Title: Staphylococcus aureus Acetyltransferase, GNAT family (SAUSA300_2083) [A0A0H2XDE9]

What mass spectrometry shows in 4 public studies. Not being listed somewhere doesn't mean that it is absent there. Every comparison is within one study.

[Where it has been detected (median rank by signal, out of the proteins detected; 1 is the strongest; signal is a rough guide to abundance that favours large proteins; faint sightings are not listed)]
- cultured cells; #740 of 1700 (4 studies, 670 to 870)

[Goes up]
- Stk1 (pknB) disruption vs control sdrE disruption [Staphylococcus aureus USA300 JE2 transposon mutants grown overnight in Todd Hewitt broth]: 1.9× (n=4)

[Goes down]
- 500 µM 2,2-dipyridyl (6 h) vs untreated [Staphylococcus aureus USA300 LAC wild-type cells grown in TSB]: 1.8× (n=3)